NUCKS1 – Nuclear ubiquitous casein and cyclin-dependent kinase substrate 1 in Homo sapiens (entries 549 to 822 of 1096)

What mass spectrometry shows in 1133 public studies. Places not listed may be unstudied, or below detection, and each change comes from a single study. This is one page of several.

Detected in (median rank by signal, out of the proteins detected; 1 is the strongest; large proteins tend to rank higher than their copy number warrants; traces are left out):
* ALL-SIL cells [rank 2000 of 3300 (1 study)]
* epidermis of skin equivalent [rank 2200 of 3700 (1 study)]
* HMC3 cells [rank 3200 of 8100 (2 studies, 2500 to 3900)]
* stem cell-derived cerebral organoids [rank 2700 of 5600 (1 study)]
* OV81.2 cells [rank 3000 of 7200 (1 study)]
* peripheral blood leukocytes [rank 2300 of 4100 (1 study)]
* skull [rank 2600 of 5100 (1 study)]
* activated CD4+ T cells [rank 2100 of 3400 (1 study)]
* acute myeloid leukemia cells [rank 2400 of 4300 (1 study)]
* fibroblasts (Homo sapiens with Murine respirovirus) [rank 3100 of 7300 (1 study)]
* RH36 cells [rank 2400 of 4300 (1 study)]
* giant cell tumor of bone cells [rank 3100 of 7000 (1 study)]
* HFFF-TERT fibroblasts (Homo sapiens with Human betaherpesvirus 5) [rank 3100 of 7000 (2 studies, 2500 to 3700)]
* HSC-6 cells [rank 2100 of 3200 (1 study)]
* liver sinusoidal endothelial cells [rank 3100 of 6800 (1 study)]
* GAMG cells [rank 3100 of 7000 (2 studies, 2700 to 3600)]
* osteosarcoma cells [rank 3200 of 7100 (1 study)]
* KM12C cells [rank 3100 of 6800 (1 study)]
* renal proximal tubular epithelial cells (Homo sapiens with BK polyomavirus) [rank 3300 of 7500 (1 study)]
* paraganglioma [rank 2200 of 3500 (1 study)]
* OE19 cells [rank 2200 of 3200 (1 study)]
* A549 cells (Homo sapiens with Human adenovirus C serotype 5) [rank 2800 of 5600 (1 study)]
* naive pluripotent stem cells [rank 2500 of 4300 (1 study)]
* pluripotent stem cells [rank 2900 of 5600 (1 study)]
* ACHN cells [rank 2300 of 3400 (1 study)]
* jejunal enterocytes [rank 3000 of 6200 (1 study)]
* Caco-2 cells [rank 3000 of 6000 (4 studies, 1100 to 4400)]
* AsPC-1 cells [rank 3200 of 6700 (1 study)]
* CD4+ T cells [rank 2800 of 5200 (4 studies, 1300 to 4200)]
* OV231 cells [rank 3300 of 7200 (1 study)]
* renal proximal tubular epithelial cells [rank 3400 of 7500 (1 study)]
* HT-29 cells [rank 3400 of 7500 (5 studies, 1800 to 4200)]
* H4 neuroglioma cells [rank 2400 of 3500 (1 study)]
* KARPAS-45 cells [rank 2300 of 3400 (1 study)]
* microglia [rank 3400 of 7200 (1 study)]
* KM12SM cells [rank 3300 of 6700 (1 study)]
* pancreatic cancer cell lines [rank 2400 of 3500 (1 study)]
* K029A cells [rank 3300 of 6600 (1 study)]
* kidney cortex [rank 3200 of 6200 (1 study)]
* pancreatic duct-like organoids [rank 2900 of 5000 (2 studies, 2100 to 3700)]
* cultured cancer cells [rank 3800 of 8300 (1 study)]
* enteroids [rank 3300 of 6300 (1 study)]
* synovial membrane [rank 3500 of 7000 (1 study)]
* RKO cells [rank 3200 of 5900 (7 studies, 1400 to 3800)]
* cancer cell lines [rank 3500 of 6900 (2 studies, 2700 to 4300)]
* SW480 and SW620 cells [rank 2500 of 3700 (1 study)]
* pleura [rank 3100 of 5500 (1 study)]
* N/TERT keratinocytes [rank 2900 of 4700 (1 study)]
* hepatic stellate cells [rank 3400 of 6400 (1 study)]
* BE(2)-C cells [rank 3200 of 5400 (2 studies, 2000 to 4300)]
* MEG-01 cells [rank 3700 of 7300 (2 studies)]
* substantia nigra [rank 3100 of 5000 (2 studies, 3000 to 3300)]
* lymphoma cell lines [rank 4200 of 9100 (1 study)]
* urothelial cells [rank 3800 of 7500 (1 study)]
* urothelial cells (Homo sapiens with BK polyomavirus) [rank 3900 of 7500 (1 study)]
* PEO1 cells [rank 3600 of 6300 (1 study)]
* THP-1 macrophages (Homo sapiens with Vaccinia virus) [rank 3800 of 7200 (1 study)]
* placenta barrier model [rank 3800 of 7000 (1 study)]
* retinal pigment epithelium [rank 4000 of 7100 (1 study)]
* A549 cells (Homo sapiens with Influenza B virus) [rank 3500 of 5300 (1 study)]
* lentoid bodies [rank 4500 of 8700 (1 study)]
* gingival fibroblasts (Homo sapiens with Human alphaherpesvirus 1) [rank 3500 of 5200 (1 study)]
* SNU-423 cells [rank 4000 of 6600 (1 study)]
* HUVEC-CS cells [rank 3800 of 5900 (1 study)]
* iPSC-derived midbrain progenitor cells [rank 4100 of 6700 (1 study)]
* cultured adipocytes [rank 3900 of 6000 (1 study)]
* cancer-associated fibroblasts [rank 4000 of 6400 (1 study)]
* A549-hACE2 cells (Homo sapiens with Severe acute respiratory syndrome coronavirus 2) [rank 4200 of 6700 (1 study)]
* A549-hACE2 cells [rank 4300 of 6700 (1 study)]
* HMy2.C1R cells [rank 4700 of 7700 (1 study)]
* N/TERT-1 keratinocytes [rank 4600 of 6900 (1 study)]
* mesangial cells [rank 4700 of 6800 (1 study)]
* HFFF2 cells (Homo sapiens with Human betaherpesvirus 5) [rank 4700 of 6800 (1 study)]
* OCI-Ly1 cells [rank 5300 of 7900 (1 study)]
* 1321N1 cells [rank 6500 of 11000 (1 study)]

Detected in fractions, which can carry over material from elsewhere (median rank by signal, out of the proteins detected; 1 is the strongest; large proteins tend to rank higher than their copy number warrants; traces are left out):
* UL3 cells, acid-soluble proteins [rank 11 of 340 (1 study)]
* neuroblastoma tumoroids, culture medium [rank 62 of 1200 (1 study)]
* SU-DHL-5 cells, chromatin [rank 150 of 3400 (1 study)]
* MDA-MB-231 cells, perchloric acid-soluble fraction [rank 67 of 540 (1 study)]
* colorectal cancer cell lines, culture medium [rank 200 of 4100 (1 study)]
* 3D bone model, culture medium [rank 170 of 2300 (1 study)]
* 1411H cells, culture medium [rank 130 of 990 (1 study)]
* Huh7 cells, cytoplasm [rank 330 of 5700 (1 study)]
* lung cancer cell lines, culture medium [rank 300 of 4100 (1 study)]
* HD-MB03 cells, nucleus [rank 230 of 2200 (1 study)]
* tumoroids, culture medium [rank 140 of 760 (1 study)]
* pancreatic cancer cell lines, culture medium [rank 320 of 4100 (1 study)]
* MIA PaCa-2 cells, culture medium [rank 250 of 2500 (3 studies, 240 to 250)]
* THP-1 macrophages, culture medium [rank 170 of 1200 (3 studies, 43 to 190)]
* NCI-H2081 cells, culture medium [rank 190 of 1400 (1 study)]
* breast cancer cell lines, culture medium [rank 200 of 1500 (1 study)]
* Huh7 cells, culture medium [rank 210 of 1400 (1 study)]
* HEK293 cells, nucleoplasm [rank 340 of 3700 (2 studies, 270 to 410)]
* OE21 cells, culture medium [rank 210 of 1200 (1 study)]
* RPE1 cells, DNA-protein cross-links [rank 290 of 2200 (1 study)]
* PANC-1 cells, culture medium [rank 280 of 2000 (2 studies, 230 to 330)]
* WI-26 fibroblasts, culture medium [rank 280 of 2000 (1 study)]
* N/TERT keratinocytes, culture medium [rank 180 of 740 (1 study)]
* cancer-associated fibroblasts, culture medium [rank 420 of 4100 (1 study)]
* hippocampus, lysis buffer extract [rank 450 of 4300 (1 study)]
* HCC4018 cells, culture medium [rank 260 of 1500 (1 study)]
* iPSC-derived astrocytes, culture medium [rank 380 of 3100 (1 study)]
* A549 cells, culture medium [rank 370 of 2900 (2 studies, 330 to 410)]
* HEK293 cells, nucleus [rank 250 of 1200 (1 study)]
* foreskin fibroblasts, cytoplasm [rank 560 of 5900 (1 study)]
* KU812 cells, RNA-binding proteome [rank 290 of 1400 (1 study)]
* frontal cortex, sarkosyl-insoluble fraction [rank 210 of 720 (1 study)]
* pancreatic ductal adenocarcinoma cells, secretome [rank 440 of 3100 (1 study)]
* adipose-derived mesenchymal stromal cells, culture medium [rank 490 of 3700 (2 studies, 200 to 780)]
* Man-13 embryonic stem cells, culture medium [rank 390 of 2300 (1 study)]
* HEK293 cells, culture medium [rank 450 of 2500 (1 study)]
* MDA-MB-231 cells, cytosol [rank 580 of 4200 (1 study)]
* hippocampus, RIPA buffer extract [rank 580 of 4200 (1 study)]
* ASC52telo cells, extracellular vesicles [rank 550 of 3700 (1 study)]
* BxPC-3 cells, culture medium [rank 460 of 2600 (1 study)]
* HL-60 cells, nucleus [rank 400 of 1900 (1 study)]
* cerebral organoids, extracellular vesicles [rank 340 of 1300 (1 study)]
* HaCaT cells, culture medium [rank 340 of 1300 (1 study)]
* bronchoalveolar lavage fluid, depleted of abundant proteins [rank 410 of 1700 (1 study)]
* HBEC34-KT cells, culture medium [rank 710 of 5000 (1 study)]
* BEAS-2B cells, nucleus [rank 600 of 3600 (1 study)]
* engineered vascular tissue, soluble extract [rank 950 of 8100 (1 study)]
* MCF-7 cells, extracellular vesicles [rank 520 of 2400 (2 studies, 480 to 560)]
* KM12L4a cells, culture medium [rank 580 of 2700 (1 study)]
* kidney organoids, extracellular matrix [rank 690 of 3500 (1 study)]
* colorectal cancer organoids, culture medium [rank 720 of 3700 (1 study)]
* fetal cortex cerebroids, cellular CHAPS-soluble fraction [rank 620 of 2700 (1 study)]
* HPDE cells, culture medium [rank 530 of 2000 (1 study)]
* U2OS cells, nucleus [rank 690 of 3100 (1 study)]
* fibroblasts, cytosol (Homo sapiens with Murine respirovirus) [rank 990 of 5900 (1 study)]
* fibroblasts, cytosol [rank 1000 of 6100 (1 study)]
* neuroblastoma xenograft, plasma membrane [rank 900 of 4400 (1 study)]
* glioblastoma cells, culture medium [rank 670 of 2300 (1 study)]
* BEAS-2B cells, cytoplasm [rank 920 of 3800 (1 study)]
* kidney organoids, cellular fraction [rank 950 of 4100 (1 study)]
* IMR-90 cells, insoluble fraction [rank 1400 of 7300 (1 study)]
* HNSCC cell lines, culture medium [rank 890 of 3000 (1 study)]
* nasal epithelial cells, mucus [rank 1100 of 4000 (1 study)]
* HEK293 cells, cytosol [rank 1000 of 3500 (1 study)]
* retina, RIPA buffer extract [rank 1300 of 4600 (1 study)]
* retina, lysis buffer extract [rank 1300 of 4400 (1 study)]
* MDA-MB-231 cells, membranes [rank 1300 of 4300 (1 study)]
* HEK293F cells, cytoplasm [rank 1600 of 5700 (1 study)]
* cerebral cortex, synaptoneurosomes [rank 1500 of 5400 (1 study)]
* K562 cells, NP-40-soluble fraction [rank 1500 of 5400 (1 study)]

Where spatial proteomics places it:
* cytosol (UniProt gives nucleus and chromosome) [U2OS cells, Flp-In 293 cells, HEK293 cells, THP-1 cells, HaCaT cells, A549 cells]

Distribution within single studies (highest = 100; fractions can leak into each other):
* prostate cancer cell lines 100, haematopoietic and lymphoid cancer cell lines 80, breast cancer cell lines 70, bone cancer cell lines 62, down to thyroid cancer cells 23
* MCF7 cells 100, LCC2 cells 76, HCC1187 cells 63, HCC70 cells 62, down to HCC1937 cells 49
* MCF7 cells 100, T47D cells 55, MDA-MB-157 cells 54, HCC1419 cells 52, down to HCC38 cells 31
* embryoid bodies 100, induced pluripotent stem cells 69, foreskin fibroblasts 53
* induced pluripotent stem cells 100, RKO cells 50, HT-29 cells 48
* embryoid bodies 100, embryonic stem cells 71, foreskin fibroblasts 42
* OCI-AML2 cells 100, MV4-11 cells 90, SIG-M5 cells 73, EOL-1 cells 63, down to Kasumi-1 cells 14
* A375 cells 100, RPMI-7951 cells 57, SK-MEL-3 cells 53, SH-4 cells 49, down to G-361 cells 40
* COG-LL-402h cells 100, COG-LL-319h cells 89, RPMI-8402 cells 87, Kasumi-9 cells 85, down to CCRF-SB cells 35
* SU.86.86 cells 100, COR-L24 cells 89, TT cells 85, KYSE-270 cells 47
* SK-N-AS cells 100, CAL-33 cells 57, HEK293T cells 56, Jurkat cells 34
* skull 100, vertebra 99, pelvis 34
* HEK293T cells 100, RPE1 cells 54, U2OS cells 53, HCT116 cells 42
* SNU-387 cells 100, Hep3B cells 98, PH5CH hepatocytes 60, SNU-182 cells 51, down to PLC/PRF/5 cells 9
* HPAC cells 100, Panc 10.05 cells 74, PANC-1 cells 69, MIA PaCa-2 cells 53, down to AsPC-1 cells 17
* SNU-387 cells 100, Hep3B cells 99, PH5CH-LTm cells 81, PH5CM-LTb1 cells 60, down to PLC/PRF/5 cells 9
* GIN8 cells 100, GIN31 cells 47, GIN28 cells 38, astrocytes 21
* pancreatic stellate cells 100, PANC-1 and stellate cell co-culture 53, PANC-1 cells 36
* fractions of neural stem cells: nucleus 100, whole 19, cytosol 15
* MCF10A cells 100, MDA-MB-231 cells 52, BT-549 cells 48

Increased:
* PeS-9 (4 µM, 48 h) vs DMSO vehicle — human 22Rv1 prostate cancer cells — 1.8× (n=3)
* vemurafenib (24 h) vs untreated — human A375 melanoma cells — 1.7× (n=3)
* NS1 G184R vs NS1 G184 virus (dsRNA-binding mutant, F103/M106 background) — human A549 cells — 2.5× (n=6)
* adrenocortical tumour vs normal adrenal tissue — adrenal gland tissue from children — 1.6× (n=32)
* 24 h after induction vs uninduced, both DMSO vehicle — chromatin fraction of human BLaER1 cells — 2.7× (n=3)
* SARS-CoV-2 infection (24 h) vs mock — human Calu-3 cells — 1.8× (n=3)
* day 43 vs day 0 of differentiation — human cerebral organoids derived from stem cells — 2.1× (n=4)
* day 70 vs day 0 of differentiation — human cerebral organoids derived from stem cells — 2.1× (n=4)
* day 120 vs day 0 of differentiation — human cerebral organoids derived from stem cells — 1.6× (n=4)
* Plasmax vs DMEM culture medium — human CRL-1620 brain cancer cells — 2.2× (n=3)
* Plasmax vs EMEM culture medium — human CRL-1620 brain cancer cells — 2.5× (n=3)
* Torin plus CK2 inhibitor vs Torin alone — cultured human cells (FamC set) — 1.9× (n=4)
* Torin plus CK2 inhibitor vs Torin alone — cultured human cells (FamB set) — 1.9× (n=4)
* embryoid bodies vs iPSCs — embryoid bodies differentiated from human hi12 iPSCs vs human hi12 induced pluripotent stem cells — 1.4× (n=3)
* embryoid body differentiation vs undifferentiated stem cells — embryoid bodies differentiated from human H9 embryonic stem cells vs human H9 embryonic stem cells — 1.4× (n=3)
* neoplastic parenchyma vs histologically healthy acinar parenchyma — microdissected parenchymal regions of pancreas from pancreatic ductal adenocarcinoma patients — 2.9× (n=9)
* cerebral amyloid angiopathy vs non-demented controls (Braak 0-3) — frontal cortex tissue homogenates from human donors — 1.6× (n=5)
* miR-195-5p mimic vs negative control mimic — human HCT116 colorectal cancer cells — 2.5× (n=3)
* miR-497-5p mimic vs negative control mimic — human HCT116 colorectal cancer cells — 2.9× (n=3)
* 40 µM berberine vs DMSO control — human HCT116 colon cancer cells — 2.6× (n=3, technical repeats)
* CSC-enriched spheroids in serum-free 3D culture vs adherent parental cells in serum-containing medium — human HCT116 colorectal cancer cells — 12× (n=3)
* doxycycline-induced AFG3L2 E408Q vs uninduced (DMSO) — human HEK cells with inducible His-tagged AFG3L2 — 2.2× (n=5)
* doxycycline-induced SPG7 E409Q vs uninduced (DMSO) — human HEK cells with inducible His-tagged SPG7 — 2.3× (n=5)
* chronic heat stress 39 °C for 1 day vs 37 °C, wild type — human HEK293T cells — 1.8× (n=3)
* chronic heat stress 39 °C for 4 days vs 37 °C, wild type — human HEK293T cells — 2.1× (n=3)
* chronic heat stress 39 °C for 4 days vs 37 °C, Hsp90α knockout — human HEK293T cells — 1.6× (n=3)
* HNF4A DNA-binding domain deletion vs wild type, at day 9 — hepatic progenitor cells (day 9 of differentiation) derived from human embryonic stem cells — 1.7× (n=4)
* HNF4A DNA-binding domain deletion vs wild type, at day 16 — immature hepatocytes (day 16 of differentiation) derived from human embryonic stem cells — 2× (n=4)
* Torin2 (24 h) vs DMSO — human HMC3 microglial cells — 3× (n=3)
* 50 µM mitragynine (24 h) vs DMSO vehicle — human HT-29 colorectal adenocarcinoma cells — 1.8× (n=5)
* replicative senescent vs proliferative — NP-40-soluble fraction of human IMR90 lung fibroblasts — 1.9× (n=4)
* serum starvation (0.01% FBS, 1 day) vs complete medium — proliferative early-passage human IMR90 lung fibroblasts — 1.7× (n=3)
* Ngn2-induced neurons (18 days) vs hiPSCs — human hiPSC-derived Ngn2-induced neurons vs human hiPSCs — 6.8× (n=2)
* day 2 vs day 0 of neuronal differentiation — H9 human embryonic stem cells differentiating into induced neurons by NGN2 induction — 1.6× (n=2)
* day 4 vs day 0 of neuronal differentiation — H9 human embryonic stem cells differentiating into induced neurons by NGN2 induction — 3.3× (n=2)
* day 6 vs day 0 of neuronal differentiation — H9 human embryonic stem cells differentiating into induced neurons by NGN2 induction — 3.4× (n=2)
* day 8 vs day 0 of neuronal differentiation — H9 human embryonic stem cells differentiating into induced neurons by NGN2 induction — 5× (n=2); this study has 2 more such comparisons
* HSV-1 (MOI 0.1, 5 days) vs mock infection — human iPSC-derived (KOLF2.1J) neurons differentiated for 21 days — 4.2× (n=3)
* HSV-1 (MOI 1, 5 days) vs mock infection — human iPSC-derived (KOLF2.1J) neurons differentiated for 21 days — 3.6× (n=3)
* PMA vs untreated, in SNORD98-inactivated cells — human K562 cells with SNORD98 gene inactivated — 1.8× (n=4)
* PMA vs untreated, in SNORD91A-inactivated cells — human K562 cells with SNORD91A gene inactivated — 2.1× (n=4)
* heat shock (2 h recovery) vs mock shock — NP-40-soluble proteins of human K562 cells — 1.3× (n=3)
* 10-fold excess cysteine vs complete medium (24 h) — human K562 cells — 1.6× (n=4)
* differentiation day 1 (24 h) vs proliferating myoblasts (day -1) — immortalized human KM155C25 skeletal muscle satellite cells — 1.6× (n=3)
* differentiation day 2 (48 h) vs proliferating myoblasts (day -1) — immortalized human KM155C25 skeletal muscle satellite cells — 1.4× (n=3)
* differentiation day 3 (72 h) vs proliferating myoblasts (day -1) — immortalized human KM155C25 skeletal muscle satellite cells — 1.6× (n=3)
* differentiation day 4 (96 h) vs proliferating myoblasts (day -1) — immortalized human KM155C25 skeletal muscle satellite cells — 1.7× (n=3)
* 10 nM R1881 vs ethanol vehicle — human LNCaP cells grown in charcoal-stripped serum medium — 1.7× (n=3)
* day 15 of differentiation vs day 0, wild type — human LUHMES cells differentiated towards neurons in culture — 1.7× (n=3)
* miR-200c knockout vs wild type, both treated with 5 µM doxorubicin for 6 h — human MCF7 breast cancer cells — 1.6× (n=3)
* STARD7 shRNA knockdown vs control shRNA — human MCF7 breast cancer cells — 1.8× (n=3)
* IFNγ (250 U/ml, 48 h) vs untreated — human MD55A3 melanoma cells — 2.7× (n=2)
* CD44 siRNA knockdown vs control — human MDA-MB-231 breast cancer cells — 1.3× (n=3)
* E14 (1 µM, 18 h) vs DMSO — human MM.1S multiple myeloma cells — 2.3× (n=4)
* 100 nM crenolanib vs DMSO control — human MOLM-14 acute myeloid leukemia cells — 2.9× (n=3)
* crenolanib plus HPI-1 combination vs DMSO control — human MOLM-14 acute myeloid leukemia cells — 1.9× (n=3)
* 100 nM crenolanib vs DMSO control — extracellular vesicles secreted by human MOLM-14 acute myeloid leukemia cells — 1.5× (n=3)
* ALKAL2 with lorlatinib vs ALKAL2 alone, 24 h — human NB1 neuroblastoma cells — 1.4× (n=2)
* day 21 neural stem cells vs day 0 iPSCs — 3D neural stem cell spheroids derived from human SBAD2 iPSCs by neural induction vs human SBAD2 induced pluripotent stem cells — 3.1× (n=5)
* MEK inhibitor (72 h) vs DMSO — human high-grade serous ovarian cancer cells — 1.7× (n=3)
* long-term zinc treatment vs untreated — human PC-3 prostate cancer cells — 2× (n=3)
* miR-497-5p mimic vs negative control mimic — human RKO colorectal cancer cells — 2.3× (n=3)
* 4 days vs 0 min of differentiation — human pluripotent stem cells differentiating into cerebral organoids — 1.7× (n=4)
* 8 days vs 0 min of differentiation — human pluripotent stem cells differentiating into cerebral organoids — 1.6× (n=4)
* DOT1L inhibitor plus EZH2 inhibitor vs DMSO — human SU-DHL-6 diffuse large B cell lymphoma cells — 1.5× (n=4)
* early-onset Alzheimer's disease vs age-matched cognitively unimpaired younger controls — post-mortem middle temporal lobe grey matter from human donors — 1.9× (n=11)
* Semliki Forest virus infection vs mock — human THP-1 cells — 2× (n=4)
* PMA-differentiated M0 macrophages vs undifferentiated THP-1 monocytes — PMA-differentiated human THP-1 macrophages vs human THP-1 cells — 2.4× (n=3)
* 2% DMSO vs N2B27 medium without DMSO — human naive pluripotent stem cells differentiated in 2D culture toward trophectoderm — 1.9×
* Nutlin-3a (24 h) vs DMSO, in RFX7 knock-out cells — human U2OS osteosarcoma cells — 1.8× (n=10)

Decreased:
* 6 Gy irradiation (48 h) vs untreated, in PBRM1 knockout cells — human 1BR3-hTERT immortalized fibroblasts — 1.6× (n=2)
* 22Rv1 prostate cancer cells vs benign RWPE-1 cells, both in MEM — human 22Rv1 prostate cancer cells vs human RWPE-1 benign prostate epithelial cells — 2.6× (n=3)
* CR-1-31-B (10 nM, 36 h) vs DMSO — human A375 melanoma cells — 2× (n=4)
* doxycycline-induced EWSR1-FLI1 knockdown vs untreated — human A673 Ewing sarcoma cells with doxycycline-inducible EWSR1-FLI1 shRNA — 1.9× (n=3)
* HIV-1 and SARS-CoV-2 co-infection vs mock — primary human brain astrocytes cultured from healthy cortical tissue — 2.2× (n=3)
* EBV infection (2 days) vs uninfected — primary B cells isolated from human peripheral blood and cultured — 1.4× (n=3)
* EBV infection (4 days) vs uninfected — primary B cells isolated from human peripheral blood and cultured — 2× (n=3)
* EBV infection (7 days) vs uninfected — primary B cells isolated from human peripheral blood and cultured — 1.9× (n=3)
* EBV infection (14 days) vs uninfected — primary B cells isolated from human peripheral blood and cultured — 2× (n=3)
* EBV infection (28 days) vs uninfected — primary B cells isolated from human peripheral blood and cultured — 2× (n=3)
* BT-549 triple-negative breast cancer cells vs non-tumorigenic MCF-10A cells — human BT-549 breast cancer cells vs human MCF-10A breast epithelial cells — 2.1× (n=9)
* RS-35d (20 µM, 24 h) vs DMSO vehicle — human BxPC-3 pancreatic ductal adenocarcinoma cells — 2× (n=3)
* 96 h after BCR stimulation vs before stimulation — primary chronic lymphocytic leukemia B cells from peripheral blood of patients, cultured ex vivo — 2.1× (n=6)
* DAP5 shRNA knockdown vs non-targeting shRNA — human H9 embryonic stem cells grown on Matrigel after passage on mouse feeder fibroblasts — 2× (n=4)
* toxic epidermal necrolysis vs healthy skin — pan-cytokeratin-positive keratinocytes laser-microdissected from FFPE skin biopsies of people — 2.3× (n=5)
* doxycycline-induced EWSR1-FLI1 knockdown vs untreated — human EW-7 Ewing sarcoma cells with doxycycline-inducible EWSR1-FLI1 shRNA — 1.8× (n=3)
* naive (passage 12 of conversion) vs primed hESCs — acid-extracted nuclear proteins from human H9 embryonic stem cells — 15× (n=4)
* passage 6 of conversion vs primed hESCs — acid-extracted nuclear proteins from human H9 embryonic stem cells — 3.6× (n=4)
* passage 9 of conversion vs primed hESCs — acid-extracted nuclear proteins from human H9 embryonic stem cells — 10× (n=4)
* BRG1 knockout after 8 months vs early time point — human HCT116 colorectal cancer cells — 1.8× (n=2)
* L444P GCase overexpression vs empty vector — human Flp-In T-REx HEK293 cells inducibly expressing V5-FLAG-tagged GCase or empty vector — 1.4× (n=2)
* ATP5MG-tFT vs ILE-Deg-tFT expression — human HEK293 Flp-In T-REx cells — 1.6× (n=4)
* BI03058451 (1 µM, 24 h) vs DMSO — human HEK293 cells — 1.9× (n=3)
* cycloheximide (100 µg/ml, 24 h) vs DMSO — human HEK293 cells — 1.9× (n=3)
* CC-885 (1 µM, 24 h) vs DMSO — human HEK293 cells — 1.9× (n=3)
* NDUFS2 knockout vs wild type — human HEK293T cells — 1.6× (n=3)
* MG132 vs DMSO in complete medium — human HEK293T cells — 2.1× (n=4)
* MG132 vs DMSO in cysteine-free medium — human HEK293T cells — 2.3× (n=4)
* HCMV infection (72 h) vs mock, in wild-type cells — human HFF-1 foreskin fibroblasts — 1.7× (n=4)
* HCMV infection (48 h) vs mock, in ZAP knockout cells — human HFF-1 foreskin fibroblasts — 1.9× (n=4)
* HCMV infection (72 h) vs mock, in ZAP knockout cells — human HFF-1 foreskin fibroblasts — 1.6× (n=4)
* fludarabine (2.8 µM, 24 h) vs DMSO in sensitive cells — human HG-3 chronic lymphocytic leukaemia cells, fludarabine-resistance model 2 (continuous EC50 exposure) — 1.8× (n=4)
* CD44 siRNA knockdown vs control — human Hs578T breast cancer cells — 1.4× (n=3)
* 6 h (S phase) vs 0 h after release from palbociclib arrest — human hTERT-RPE-1 cells synchronised with palbociclib — 1.4× (n=2)
* SARS-CoV infection (48 h) vs mock — human Huh7 hepatoma cells — 1.5× (n=3)
* replicative senescent vs proliferative, both ATP-supplemented — NP-40-soluble fraction of human IMR90 lung fibroblasts — 1.8× (n=4)
* induced hepatocytes vs iPSCs, both control — induced hepatocytes differentiated from human iPSCs in culture vs human induced pluripotent stem cells — 1.8× (n=5)
* FAM134A/B/C, TEX264 and CCPG1 quintuple knockout vs wild type — day-12 induced neurons derived from human H9 embryonic stem cells — 1.4× (n=3)